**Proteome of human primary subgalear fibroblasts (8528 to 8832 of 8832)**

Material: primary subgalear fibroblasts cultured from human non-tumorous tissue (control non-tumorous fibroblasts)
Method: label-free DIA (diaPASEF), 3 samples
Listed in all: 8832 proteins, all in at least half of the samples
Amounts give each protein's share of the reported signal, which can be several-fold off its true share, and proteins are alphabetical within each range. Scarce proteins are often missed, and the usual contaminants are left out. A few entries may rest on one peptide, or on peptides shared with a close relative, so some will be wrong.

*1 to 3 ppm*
ABCA3 (Phospholipid-transporting ATPase ABCA3)
ADAMTS15 (A disintegrin and metalloproteinase with thrombospondin motifs 15)
ADGRG6 (Adhesion G-protein coupled receptor G6)
ADRA2A (Alpha-2A adrenergic receptor)
AFAP1L2 (Actin filament-associated protein 1-like 2)
ANKRD26 (Ankyrin repeat domain-containing protein 26)
ANLN (Anillin)
APOBEC3B (DNA dC->dU-editing enzyme APOBEC-3B)
AREL1 (Apoptosis-resistant E3 ubiquitin protein ligase 1)
ASB9 (Ankyrin repeat and SOCS box protein 9)
B3GNT2 (N-acetyllactosaminide beta-1,3-N-acetylglucosaminyltransferase 2)
B4GALNT1 (Beta-1,4 N-acetylgalactosaminyltransferase 1)
B9D1 (B9 domain-containing protein 1)
BRCA1 (Breast cancer type 1 susceptibility protein)
BRD10 (Uncharacterized bromodomain-containing protein 10)
BUB1 (Mitotic checkpoint serine/threonine-protein kinase BUB1)
C5orf22 (UPF0489 protein C5orf22)
CACNA1G (Voltage-dependent T-type calcium channel subunit alpha-1G)
CARD10 (Caspase recruitment domain-containing protein 10)
CASD1 (N-acetylneuraminate (7)9-O-acetyltransferase)
CAVIN4 (Caveolae-associated protein 4)
CCDC125 (Coiled-coil domain-containing protein 125)
CCDC32 (Coiled-coil domain-containing protein 32)
CCNT2 (Cyclin-T2)
CEP152 (Centrosomal protein of 152 kDa)
CEP76 (Centrosomal protein of 76 kDa)
CFAP251 (Cilia- and flagella-associated protein 251)
CGREF1 (Cell growth regulator with EF hand domain protein 1)
CHTF18 (Chromosome transmission fidelity protein 18 homolog)
CLCA2 (Calcium-activated chloride channel regulator 2)
COL11A1 (Collagen alpha-1(XI) chain)
COPS9 (COP9 signalosome complex subunit 9)
CPEB4 (Cytoplasmic polyadenylation element-binding protein 4)
CXXC5 (CXXC-type zinc finger protein 5)
DBH (Dopamine beta-hydroxylase)
DCAF10 (DDB1- and CUL4-associated factor 10)
DCDC1 (Doublecortin domain-containing protein 1)
DCHS1 (Protocadherin-16)
DHDDS (Dehydrodolichyl diphosphate synthase complex subunit DHDDS)
DLG3 (Disks large homolog 3)
DSCC1 (Sister chromatid cohesion protein DCC1)
EAF1 (ELL-associated factor 1)
ELL (RNA polymerase II elongation factor ELL)
EPPK1 (Epiplakin)
EXD3 (Exonuclease mut-7 homolog)
FAAP100 (Fanconi anemia core complex-associated protein 100)
FAM169A (Soluble lamin-associated protein of 75 kDa)
FAM174A (Membrane protein FAM174A)
FAM184A (Protein FAM184A)
FBH1 (F-box DNA helicase 1)
FEM1A (Protein fem-1 homolog A)
FHAD1 (Forkhead-associated domain-containing protein 1)
FHDC1 (FH2 domain-containing protein 1)
FZD8 (Frizzled-8)
GABPB1 (GA-binding protein subunit beta-1)
GAP43 (Neuromodulin)
GATA6 (Transcription factor GATA-6)
GCHFR (GTP cyclohydrolase 1 feedback regulatory protein)
GDPD3 (Lysophospholipase D GDPD3)
GPBP1L1 (Vasculin-like protein 1)
GPRASP1 (G-protein coupled receptor-associated sorting protein 1)
GSDMB (Gasdermin-B)
HECW1 (E3 ubiquitin-protein ligase HECW1)
HELLS (Lymphoid-specific helicase)
HMGXB4 (HMG domain-containing protein 4)
HOMEZ (Homeobox and leucine zipper protein Homez)
ICE1 (Little elongation complex subunit 1)
IGSF3 (Immunoglobulin superfamily member 3)
IL22RA1 (Interleukin-22 receptor subunit alpha-1)
INTU (Protein inturned)
IQCJ-SCHIP1/SCHIP1 (IQCJ-SCHIP1 readthrough transcript protein)
IRF4 (Interferon regulatory factor 4)
IRF6 (Interferon regulatory factor 6)
KBTBD12 (Kelch repeat and BTB domain-containing protein 12)
KCTD15 (BTB/POZ domain-containing protein KCTD15)
KIF19 (Kinesin-like protein KIF19)
KLHL15 (Kelch-like protein 15)
L3MBTL3 (Lethal(3)malignant brain tumor-like protein 3)
LAMA5 (Laminin subunit alpha-5)
LCK (Tyrosine-protein kinase Lck)
LGALS9 (Galectin-9)
MAGED4 (Melanoma-associated antigen D4)
MAMDC2 (MAM domain-containing protein 2)
MAML1 (Mastermind-like protein 1)
MAP3K1 (Mitogen-activated protein kinase kinase kinase 1)
MBD4 (Methyl-CpG-binding domain protein 4)
MDGA2 (MAM domain-containing glycosylphosphatidylinositol anchor protein 2)
MED11 (Mediator of RNA polymerase II transcription subunit 11)
MFSD12 (Major facilitator superfamily domain-containing protein 12)
MGAT5B (Alpha-1,6-mannosylglycoprotein 6-beta-N-acetylglucosaminyltransferase B)
MINDY4 (Probable ubiquitin carboxyl-terminal hydrolase MINDY-4)
MSX1 (Homeobox protein MSX-1)
MUSTN1 (Musculoskeletal embryonic nuclear protein 1)
MYO7B (Unconventional myosin-VIIb)
NACA4P (Putative nascent polypeptide-associated complex subunit alpha-like protein)
NFATC3 (Nuclear factor of activated T-cells, cytoplasmic 3)
NOSTRIN (Nostrin)
NR2C1 (Nuclear receptor subfamily 2 group C member 1)
NSD1 (Histone-lysine N-methyltransferase, H3 lysine-36 specific)
NSD2 (Histone-lysine N-methyltransferase NSD2)
NSUN3 (tRNA (cytosine(34)-C(5))-methyltransferase, mitochondrial)
OGFOD2 (2-oxoglutarate and iron-dependent oxygenase domain-containing protein 2)
PAQR7 (Membrane progestin receptor alpha)
PARP2 (Poly [ADP-ribose] polymerase 2)
PBX2 (Pre-B-cell leukemia transcription factor 2)
PCDHB3 (Protocadherin beta-3)
PHLDB3 (Pleckstrin homology-like domain family B member 3)
PIGH (Phosphatidylinositol N-acetylglucosaminyltransferase subunit H)
POF1B (Protein POF1B)
POGK (Pogo transposable element with KRAB domain)
POLR1H (DNA-directed RNA polymerase I subunit RPA12)
POLRMT (DNA-directed RNA polymerase, mitochondrial)
PPFIA3 (Liprin-alpha-3)
PPP1R1B (Protein phosphatase 1 regulatory subunit 1B)
PPP1R3A (Protein phosphatase 1 regulatory subunit 3A)
PRICKLE1 (Prickle-like protein 1)
PRR16 (Protein Largen)
PRRT3 (Proline-rich transmembrane protein 3)
PRSS12 (Neurotrypsin)
PTPRB (Receptor-type tyrosine-protein phosphatase beta)
PTPRZ1 (Receptor-type tyrosine-protein phosphatase zeta)
RAI1 (Retinoic acid-induced protein 1)
RAVER2 (Ribonucleoprotein PTB-binding 2)
RFXAP (Regulatory factor X-associated protein)
RGCC (Regulator of cell cycle RGCC)
RHPN2 (Rhophilin-2)
RIMKLB (Beta-citrylglutamate synthase B)
RLF (Zinc finger protein Rlf)
RPGR (X-linked retinitis pigmentosa GTPase regulator)
RPS6KL1 (Ribosomal protein S6 kinase-like 1)
RWDD2A (RWD domain-containing protein 2A)
SBSPON (Somatomedin-B and thrombospondin type-1 domain-containing protein)
SCG2 (Secretogranin-2)
SCML2 (Sex comb on midleg-like protein 2)
SECISBP2 (Selenocysteine insertion sequence-binding protein 2)
SGO2 (Shugoshin 2)
SHPRH (E3 ubiquitin-protein ligase SHPRH)
SIPA1L2 (Signal-induced proliferation-associated 1-like protein 2)
SLC16A4 (Monocarboxylate transporter 5)
SLC35A1 (CMP-sialic acid transporter)
SLC7A8 (Large neutral amino acids transporter small subunit 2)
SMIM13 (Small integral membrane protein 13)
SNRNP48 (U11/U12 small nuclear ribonucleoprotein 48 kDa protein)
SPRY2 (Protein sprouty homolog 2)
SPRY4 (Protein sprouty homolog 4)
SSH2 (Protein phosphatase Slingshot homolog 2)
ST3GAL5 (Lactosylceramide alpha-2,3-sialyltransferase)
STAT4 (Signal transducer and activator of transcription 4)
SUDS3 (Sin3 histone deacetylase corepressor complex component SDS3)
SYCE1 (Synaptonemal complex central element protein 1)
SYT15/SYT15B (Synaptotagmin-15)
TAF5 (Transcription initiation factor TFIID subunit 5)
TANC2 (Protein TANC2)
TASOR2 (Protein TASOR 2)
TBC1D14 (TBC1 domain family member 14)
TENT2 (Poly(A) RNA polymerase GLD2)
TESK2 (Dual specificity testis-specific protein kinase 2)
TFAP4 (Transcription factor AP-4)
TGFB3 (Transforming growth factor beta-3 proprotein)
TICAM2 (TIR domain-containing adapter molecule 2)
TMEM117 (Transmembrane protein 117)
TMEM132A (Transmembrane protein 132A)
TMEM150A (Transmembrane protein 150A)
TOB1 (Protein Tob1)
TPX2 (Targeting protein for Xklp2)
TRIM55 (Tripartite motif-containing protein 55)
TRPC1 (Short transient receptor potential channel 1)
TRPC6 (Short transient receptor potential channel 6)
TSTD1 (Thiosulfate:glutathione sulfurtransferase)
UVSSA (UV-stimulated scaffold protein A)
WDR62 (WD repeat-containing protein 62)
XIRP2 (Xin actin-binding repeat-containing protein 2)
ZBTB21 (Zinc finger and BTB domain-containing protein 21)
ZBTB41 (Zinc finger and BTB domain-containing protein 41)
ZC3H10 (Zinc finger CCCH domain-containing protein 10)
ZC3H12A (Endoribonuclease ZC3H12A)
ZC3H12C (Probable ribonuclease ZC3H12C)
ZCCHC7 (Zinc finger CCHC domain-containing protein 7)
ZCCHC9 (Zinc finger CCHC domain-containing protein 9)
ZDHHC7 (Palmitoyltransferase ZDHHC7)
ZFHX3 (Zinc finger homeobox protein 3)
ZNF217 (Zinc finger protein 217)
ZNF644 (Zinc finger protein 644)
ZNF667 (Zinc finger protein 667)
ZNF674 (Zinc finger protein 674)
ZZZ3 (ZZ-type zinc finger-containing protein 3)

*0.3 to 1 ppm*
ADHFE1 (Hydroxyacid-oxoacid transhydrogenase, mitochondrial)
AFF1 (AF4/FMR2 family member 1)
AMY1B/AMY1C/AMY1A (Alpha-amylase 1B)
ANKRD12 (Ankyrin repeat domain-containing protein 12)
ANO8 (Anoctamin-8)
AR (Androgen receptor)
ARHGEF3 (Rho guanine nucleotide exchange factor 3)
ATP13A5 (Probable cation-transporting ATPase 13A5)
ATP2C2 (Calcium-transporting ATPase type 2C member 2)
BRSK2 (Serine/threonine-protein kinase BRSK2)
C9orf72 (Guanine nucleotide exchange factor C9orf72)
CBX4 (E3 SUMO-protein ligase CBX4)
CENPH (Centromere protein H)
CEP55 (Centrosomal protein of 55 kDa)
CFAP157 (Cilia- and flagella-associated protein 157)
CHAF1A (Chromatin assembly factor 1 subunit A)
CHD7 (Chromodomain-helicase-DNA-binding protein 7)
CKM (Creatine kinase M-type)
CREB3L2 (Cyclic AMP-responsive element-binding protein 3-like protein 2)
DENND1B (DENN domain-containing protein 1B)
DLGAP5 (Disks large-associated protein 5)
DOK2 (Docking protein 2)
DYRK1B (Dual specificity tyrosine-phosphorylation-regulated kinase 1B)
DYRK3 (Dual specificity tyrosine-phosphorylation-regulated kinase 3)
E2F3 (Transcription factor E2F3)
E4F1 (Transcription factor E4F1)
EZH1 (Histone-lysine N-methyltransferase EZH1)
FAM186A (Protein FAM186A)
FAM222B (Protein FAM222B)
FAM83G (Protein FAM83G)
FBXO10 (F-box only protein 10)
FLT1 (Vascular endothelial growth factor receptor 1)
GABRA3 (Gamma-aminobutyric acid receptor subunit alpha-3)
GLS2 (Glutaminase liver isoform, mitochondrial)
GMCL1 (Germ cell-less protein-like 1)
GNA15 (Guanine nucleotide-binding protein subunit alpha-15)
HMBOX1 (Homeobox-containing protein 1)
HMG20B (SWI/SNF-related matrix-associated actin-dependent regulator of chromatin subfamily E member 1-related)
IGFBP2 (Insulin-like growth factor-binding protein 2)
ING1 (Inhibitor of growth protein 1)
ITM2A (Integral membrane protein 2A)
JADE1 (Protein Jade-1)
KCTD7 (BTB/POZ domain-containing protein KCTD7)
KIF3C (Kinesin-like protein KIF3C)
KIFC1 (Kinesin-like protein KIFC1)
KIRREL3 (Kin of IRRE-like protein 3)
KLHL25 (Kelch-like protein 25)
KLHL29 (Kelch-like protein 29)
KMT2B (Histone-lysine N-methyltransferase 2B)
LOXL4 (Lysyl oxidase homolog 4)
MAML2 (Mastermind-like protein 2)
MFAP4 (Microfibril-associated glycoprotein 4)
MLX (Max-like protein X)
MNS1 (Meiosis-specific nuclear structural protein 1)
NAV2 (Neuron navigator 2)
NLRP1 (NACHT, LRR and PYD domains-containing protein 1)
NPTXR (Neuronal pentraxin receptor)
OLFML2B (Olfactomedin-like protein 2B)
OTUD3 (OTU domain-containing protein 3)
PITPNM3 (Membrane-associated phosphatidylinositol transfer protein 3)
PKP2 (Plakophilin-2)
PNPLA7 (Patatin-like phospholipase domain-containing protein 7)
PTPRN (Receptor-type tyrosine-protein phosphatase-like N)
RCSD1 (CapZ-interacting protein)
RELN (Reelin)
RHOF (Rho-related GTP-binding protein RhoF)
SMOC2 (SPARC-related modular calcium-binding protein 2)
SPAM1 (Hyaluronidase PH-20)
SPATA31H1 (Spermatogenesis-associated protein 31H1)
SPRING1 (SREBP regulating gene protein)
STEAP4 (Metalloreductase STEAP4)
STYXL2 (Serine/threonine/tyrosine-interacting-like protein 2)
THEMIS2 (Protein THEMIS2)
TMEM131L (Transmembrane protein 131-like)
TOB2 (Protein Tob2)
TTC12 (Tetratricopeptide repeat protein 12)
TTC33 (Tetratricopeptide repeat protein 33)
TTF1 (Transcription termination factor 1)
UHRF1 (E3 ubiquitin-protein ligase UHRF1)
USF3 (Basic helix-loop-helix domain-containing protein USF3)
USP36 (Ubiquitin carboxyl-terminal hydrolase 36)
VAMP8 (Vesicle-associated membrane protein 8)
WDHD1 (WD repeat and HMG-box DNA-binding protein 1)
WDR87 (WD repeat-containing protein 87)
XAF1 (XIAP-associated factor 1)
ZDHHC21 (Palmitoyltransferase ZDHHC21)
ZKSCAN8 (Zinc finger protein with KRAB and SCAN domains 8)
ZNF423 (Zinc finger protein 423)
ZNF609 (Zinc finger protein 609)
ZRSR2 (U2 small nuclear ribonucleoprotein auxiliary factor 35 kDa subunit-related protein 2)
ZSCAN26 (Zinc finger and SCAN domain-containing protein 26)

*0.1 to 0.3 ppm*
ANKRD36/ANKRD36B (Ankyrin repeat domain-containing protein 36A)
ANO4 (Anoctamin-4)
CACNA1D (Voltage-dependent L-type calcium channel subunit alpha-1D)
CCDC83 (Coiled-coil domain-containing protein 83)
ESCO1 (N-acetyltransferase ESCO1)
FABP5P3 (Putative fatty acid-binding protein 5-like protein 3)
FOXO1 (Forkhead box protein O1)
GOLGA8R (Golgin subfamily A member 8R)
KALRN (Kalirin)
KCNH2 (Voltage-gated inwardly rectifying potassium channel KCNH2)
LAMB4 (Laminin subunit beta-4)
MAGEB4 (Melanoma-associated antigen B4)
PPARGC1B (Peroxisome proliferator-activated receptor gamma coactivator 1-beta)
RTL5 (Retrotransposon Gag-like protein 5)
SNAPC1 (snRNA-activating protein complex subunit 1)
TEKT1 (Tektin-1)
ZNF12 (Zinc finger protein 12)
ZNF229 (Zinc finger protein 229)

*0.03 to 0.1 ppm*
DNAH8 (Dynein axonemal heavy chain 8)
FAM50B (Protein FAM50B)
HHIPL1 (HHIP-like protein 1)
MOV10L1 (RNA helicase Mov10l1)
REXO1 (RNA exonuclease 1 homolog)
SEMA3B (Semaphorin-3B)
YAF2 (YY1-associated factor 2)
ZAN (Zonadhesin)
ZSCAN5A (Zinc finger and SCAN domain-containing protein 5A)

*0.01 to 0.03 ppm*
STMN3 (Stathmin-3)